**Slc7a10 – Asc-type amino acid transporter 1 in Mus musculus**

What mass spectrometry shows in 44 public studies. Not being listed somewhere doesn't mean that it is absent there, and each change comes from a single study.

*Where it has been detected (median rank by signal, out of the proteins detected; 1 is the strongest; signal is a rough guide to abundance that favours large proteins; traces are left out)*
• gonadal white adipocytes; rank 1600 of 7600 (1 study)
• subcutaneous adipose tissue; rank 1800 of 8700 (1 study)
• astrocytes; rank 1600 of 6200 (1 study)
• hypothalamus; rank 1900 of 6300 (3 studies, 1700 to 3300)
• visceral adipose tissue; rank 2200 of 8700 (1 study)
• spinal cord; rank 1800 of 5400 (2 studies, 1500 to 2000)
• cerebral cortex; rank 3200 of 7000 (5 studies, 2100 to 4800)
• hippocampus; rank 2700 of 4800 (8 studies, middle half 2300 to 3200)
• brain; rank 3200 of 6800 (14 studies, middle half 2500 to 4100)
• striatum; rank 3400 of 6700 (2 studies, 3100 to 3700)
• brain endothelial cells; rank 3600 of 7200 (1 study)
• cerebellum; rank 3900 of 7000 (2 studies, 3400 to 4400)
• lung; rank 4200 of 7900 (1 study)
• thalamus; rank 4600 of 8800 (1 study)
• brown adipose tissue; rank 5500 of 7900 (1 study)

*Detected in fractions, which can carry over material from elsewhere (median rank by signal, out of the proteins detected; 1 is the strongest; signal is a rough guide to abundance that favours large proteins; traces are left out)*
• hippocampus, synaptosomes; rank 1900 of 8100 (1 study)
• cerebral cortex, synaptosomes; rank 2100 of 8100 (1 study)

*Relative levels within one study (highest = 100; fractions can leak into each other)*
• brain 100, kidney 15, liver 13
• dorsal spinal cord 100

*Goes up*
• 4 weeks vs 1 week of age — brain of C57BL/6J mice — 3.6x (n=9)
• high-fat diet vs control diet — subcutaneous white adipose tissue of adult male C57BL/6 mice — 2x (n=6)

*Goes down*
• medium from Atg7 knockout adipocytes vs medium from wild type adipocytes, both on high-fat diet — medium conditioned for 24 h by gonadal white adipose tissue adipocytes from high-fat-diet-fed mice — 4.7x (n=4)
• type 2 diabetes (DMSO vehicle) vs healthy control — hippocampus of adult mice — 1.5x (n=4)
• cold (5 °C) vs thermoneutral (30 °C), 3 weeks — subcutaneous white adipose tissue of male C57BL/6J mice — 2.2x (n=5)

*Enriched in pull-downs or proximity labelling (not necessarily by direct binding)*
• astrocyte TurboID endfoot pull-down vs tdTomato control pull-down, both PBS-injected — streptavidin pull-downs of biotinylated proteins from isolated cortical blood vessels of adult mice with astrocyte-specific AAV expression — quantified only in TurboID PBS (n=3)
• astrocyte TurboID endfoot pull-down vs tdTomato control pull-down, both LPS-injected — streptavidin pull-downs of biotinylated proteins from isolated cortical blood vessels of adult mice with astrocyte-specific AAV expression — quantified only in TurboID LPS (n=3)

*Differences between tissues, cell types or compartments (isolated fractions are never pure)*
• dorsal spinal cord vs dorsal root ganglia — Mus musculus — quantified only in Spinal cord (n=6)
• kidney vs brain — Mus musculus — 6.8x lower (n=2)
• liver vs brain — Mus musculus — 7.6x lower (n=2)